## S-(hydroxymethyl)glutathione dehydrogenase (ADH5), Felis catus

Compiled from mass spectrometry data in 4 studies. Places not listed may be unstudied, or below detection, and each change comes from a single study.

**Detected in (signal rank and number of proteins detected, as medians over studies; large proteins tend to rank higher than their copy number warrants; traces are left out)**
  oocytes | #180 of 3200 (1 study)
  renal cortex | #380 of 2600 (1 study)
  renal medulla | #400 of 2400 (1 study)
  skeletal muscle | #640 of 2100 (1 study)
  brain | #740 of 1300 (1 study)